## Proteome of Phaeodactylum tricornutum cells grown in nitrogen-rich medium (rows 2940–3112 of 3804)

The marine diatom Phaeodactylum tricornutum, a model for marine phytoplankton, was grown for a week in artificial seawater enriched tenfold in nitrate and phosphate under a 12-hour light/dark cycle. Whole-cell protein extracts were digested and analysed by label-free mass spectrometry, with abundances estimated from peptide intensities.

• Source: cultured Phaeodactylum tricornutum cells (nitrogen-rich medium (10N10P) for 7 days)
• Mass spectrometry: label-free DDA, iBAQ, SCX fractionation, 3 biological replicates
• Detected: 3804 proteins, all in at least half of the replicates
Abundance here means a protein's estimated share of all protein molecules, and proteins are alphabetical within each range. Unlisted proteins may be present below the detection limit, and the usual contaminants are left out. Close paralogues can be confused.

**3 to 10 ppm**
• APC8, Predicted protein {ECO:0000313
• CSN1, COP9 SigNalosome subunit 1 {ECO:0000313
• DEI1, Predicted protein {ECO:0000313
• FRE1, Ferric reductase 1 {ECO:0000313
• HY2, Predicted protein {ECO:0000313
• LPT1, 1-acyl-sn-glycerol-3-phosphate acyltransferase {ECO:000
• ME1, Predicted protein {ECO:0000313
• Phatr3_draftJ1435.p1, Predicted protein {ECO:0000313
• Phatr3_draftJ1566.p1, Predicted protein {ECO:0000313
• Phatr3_draftJ559.p1
• Phatr3_EG00527.p1
• Phatr3_EG00839.p1
• Phatr3_EG01162.p1
• Phatr3_EG01282.p1
• Phatr3_EG01410.p1
• Phatr3_EG01464.p1
• Phatr3_EG01594.p1
• Phatr3_EG01843.p1
• Phatr3_EG01963.p1
• Phatr3_EG02128.p1
• Phatr3_EG02164.p1
• Phatr3_EG02246.p1, Predicted protein {ECO:0000313
• Phatr3_EG02293.p1, Acetyl-coenzyme A synthetase {ECO:0000313
• Phatr3_EG02338.p1, Predicted protein {ECO:0000313
• Phatr3_EG02414.p1
• Phatr3_EG02472.p1
• Phatr3_EG02522.p1
• Phatr3_EG02533.p1, Predicted protein {ECO:0000313
• Phatr3_EG02558.p1, Predicted protein {ECO:0000313
• Phatr3_EG02592.p1, Predicted protein {ECO:0000313
• Phatr3_EG02631.p1
• Phatr3_EG02648.p1, Predicted protein {ECO:0000313
• Phatr3_EG02664.p1, Predicted protein {ECO:0000313
• Phatr3_J10199.p1, Predicted protein {ECO:0000313
• Phatr3_J10409.p1, Predicted protein {ECO:0000313
• Phatr3_J11391.p1, Predicted protein {ECO:0000313
• Phatr3_J12140.p1, Predicted protein {ECO:0000313
• Phatr3_J12459.p1
• Phatr3_J12577.p1
• Phatr3_J13095.p1, Predicted protein {ECO:0000313
• Phatr3_J13175.p1, Predicted protein {ECO:0000313
• Phatr3_J13691.p1, Predicted protein {ECO:0000313
• Phatr3_J13757.p1, Predicted protein {ECO:0000313
• Phatr3_J13777.p1, Predicted protein {ECO:0000313
• Phatr3_J14735.p1, Predicted protein {ECO:0000313
• Phatr3_J14769.p1, Predicted protein {ECO:0000313
• Phatr3_J14962.p1, Cystathionine beta-lyase {ECO:0000313
• Phatr3_J16141.p1
• Phatr3_J16391.p1, Predicted protein {ECO:0000313
• Phatr3_J16581.p1, Predicted protein {ECO:0000313
• Phatr3_J16850.p1
• Phatr3_J16932.p1
• Phatr3_J1784.p1, Predicted protein {ECO:0000313
• Phatr3_J18549.p1
• Phatr3_J18693.p1
• Phatr3_J19659.p1, Iron-containing dehydrogenase {ECO:0000313
• Phatr3_J20837.p1
• Phatr3_J20905.p1, Predicted protein {ECO:0000313
• Phatr3_J21794.p1, Predicted protein {ECO:0000313
• Phatr3_J21982.p1
• Phatr3_J231.p1, Predicted protein {ECO:0000313
• Phatr3_J23472.p1
• Phatr3_J23913.p1, Acetyl-coa c-acetyltransferase {ECO:0000313
• Phatr3_J24748.p1, Predicted protein {ECO:0000313
• Phatr3_J25334.p1, Predicted protein {ECO:0000313
• Phatr3_J25422.p1, Predicted protein {ECO:0000313
• Phatr3_J2738.p1, Predicted protein {ECO:0000313
• Phatr3_J27447.p1, Predicted protein {ECO:0000313
• Phatr3_J31819.p1, Predicted protein {ECO:0000313
• Phatr3_J32292.p1, Predicted protein {ECO:0000313
• Phatr3_J33199.p1, Predicted protein {ECO:0000313
• Phatr3_J33450.p1, Predicted protein {ECO:0000313
• Phatr3_J33675.p1, Predicted protein {ECO:0000313
• Phatr3_J33756.p1, Predicted protein {ECO:0000313
• Phatr3_J34157.p1, Predicted protein {ECO:0000313
• Phatr3_J34712.p1, Predicted protein {ECO:0000313
• Phatr3_J35637.p1, Predicted protein {ECO:0000313
• Phatr3_J35818.p1, Predicted protein {ECO:0000313
• Phatr3_J36426.p1, Predicted protein {ECO:0000313
• Phatr3_J36566.p1, Predicted protein {ECO:0000313
• Phatr3_J36634.p1, Predicted protein {ECO:0000313
• Phatr3_J38362.p1, 2-isopropylmalate synthase {ECO:0000313
• Phatr3_J38794.p1, Predicted protein {ECO:0000313
• Phatr3_J39361.p1, Predicted protein {ECO:0000313
• Phatr3_J3940.p1, Predicted protein {ECO:0000313
• Phatr3_J40461.p1, Predicted protein {ECO:0000313
• Phatr3_J41807.p1, Predicted protein {ECO:0000313
• Phatr3_J42440.p1, Predicted protein {ECO:0000313
• Phatr3_J42636.p1, Predicted protein {ECO:0000313
• Phatr3_J42800.p1, Predicted protein {ECO:0000313
• Phatr3_J42907.p1, Acyl-coenzyme A dehydrogenase {ECO:0000313
• Phatr3_J43179.p1, Predicted protein {ECO:0000313
• Phatr3_J43288.p1
• Phatr3_J43729.p1, Predicted protein {ECO:0000313
• Phatr3_J44084.p1, Predicted protein {ECO:0000313
• Phatr3_J44239.p1
• Phatr3_J44251.p1, Predicted protein {ECO:0000313
• Phatr3_J44266.p1, Predicted protein {ECO:0000313
• Phatr3_J44399.p1, Predicted protein {ECO:0000313
• Phatr3_J44400.p1, Predicted protein {ECO:0000313
• Phatr3_J44531.p1, Protein-L-isoaspartate O-methyltransferase {ECO:0000256
• Phatr3_J44679.p1, Predicted protein {ECO:0000313
• Phatr3_J44779.p1, Predicted protein {ECO:0000313
• Phatr3_J44884.p1, Chitinase glycoside hydrolase family 1 {ECO:0000313
• Phatr3_J44942.p1, Predicted protein {ECO:0000313
• Phatr3_J44961.p1, Predicted protein {ECO:0000313
• Phatr3_J45057.p1, Predicted protein {ECO:0000313
• Phatr3_J45058.p1, Predicted protein {ECO:0000313
• Phatr3_J45185.p1, Predicted protein {ECO:0000313
• Phatr3_J45308.p1, Ribokinase {ECO:0000313
• Phatr3_J45536.p1, Predicted protein {ECO:0000313
• Phatr3_J45606.p1, Predicted protein {ECO:0000313
• Phatr3_J45678.p1, Predicted protein {ECO:0000313
• Phatr3_J45734.p1, Predicted protein {ECO:0000313
• Phatr3_J45777.p1, Predicted protein {ECO:0000313
• Phatr3_J46011.p1, Predicted protein {ECO:0000313
• Phatr3_J46182.p1
• Phatr3_J46193.p1, Predicted protein {ECO:0000313
• Phatr3_J46403.p1, Predicted protein {ECO:0000313
• Phatr3_J46423.p1, Predicted protein {ECO:0000313
• Phatr3_J46618.p1, Predicted protein {ECO:0000313
• Phatr3_J46687.p1, Predicted protein {ECO:0000313
• Phatr3_J46726.p1, Predicted protein {ECO:0000313
• Phatr3_J46847.p1, Predicted protein {ECO:0000313
• Phatr3_J46922.p1, Predicted protein {ECO:0000313
• Phatr3_J47148.p1, Predicted protein {ECO:0000313
• Phatr3_J47157.p1, Predicted protein {ECO:0000313
• Phatr3_J47174.p1, Predicted protein {ECO:0000313
• Phatr3_J47335.p1
• Phatr3_J47538.p1, Predicted protein {ECO:0000313
• Phatr3_J47762.p1, Predicted protein {ECO:0000313
• Phatr3_J48083.p1
• Phatr3_J48118.p1, Predicted protein {ECO:0000313
• Phatr3_J48149.p1, Predicted protein {ECO:0000313
• Phatr3_J48380.p1
• Phatr3_J48686.p1, Predicted protein {ECO:0000313
• Phatr3_J48750.p1, Predicted protein {ECO:0000313
• Phatr3_J48763.p1, Predicted protein {ECO:0000313
• Phatr3_J48863.p1, Predicted protein {ECO:0000313
• Phatr3_J48876.p1, Predicted protein {ECO:0000313
• Phatr3_J48933.p1, Predicted protein {ECO:0000313
• Phatr3_J49065.p1, Predicted protein {ECO:0000313
• Phatr3_J49068.p1, Predicted protein {ECO:0000313
• Phatr3_J49158.p1, Predicted protein {ECO:0000313
• Phatr3_J49181.p1, Predicted protein {ECO:0000313
• Phatr3_J49206.p1, Predicted protein {ECO:0000313
• Phatr3_J49215.p1, Predicted protein {ECO:0000313
• Phatr3_J49218.p1, Predicted protein {ECO:0000313
• Phatr3_J49238.p1, Predicted protein {ECO:0000313
• Phatr3_J49357.p1, Predicted protein {ECO:0000313
• Phatr3_J50081.p1, Predicted protein {ECO:0000313
• Phatr3_J50339.p1, Predicted protein {ECO:0000313
• Phatr3_J50377.p1, Predicted protein {ECO:0000313
• Phatr3_J50493.p1, Predicted protein {ECO:0000313
• Phatr3_J50512.p1, Predicted protein {ECO:0000313
• Phatr3_J5142.p1, Predicted protein {ECO:0000313
• Phatr3_J52094.p1
• Phatr3_J52285.p1, Cleavage and polyadenylation specific factor {ECO:0000313
• Phatr3_J52367.p1
• Phatr3_J54826.p1
• Phatr3_J54969.p1, Aliphatic amidase {ECO:0000313
• Phatr3_J55010.p1, Predicted protein {ECO:0000313
• Phatr3_J55128.p1, Putative uncharacterized protein {ECO:0000313
• Phatr3_J55137.p1, Acyl desaturase {ECO:0000313
• Phatr3_J7164.p1, Predicted protein {ECO:0000313
• Phatr3_J7335.p1, Predicted protein {ECO:0000313
• Phatr3_J7755.p1, Predicted protein {ECO:0000313
• Phatr3_J8891.p1, Predicted protein {ECO:0000313
• Phatr3_J9005.p1, Predicted protein {ECO:0000313
• Phatr3_J9890.p1, Predicted protein {ECO:0000313
• PHERS, Phenylalanyl-trna synthetase class IIc family protei
• PTUMPS, Uridine-5-monophosphate synthase {ECO:0000313
• SDER1-1, Predicted protein {ECO:0000313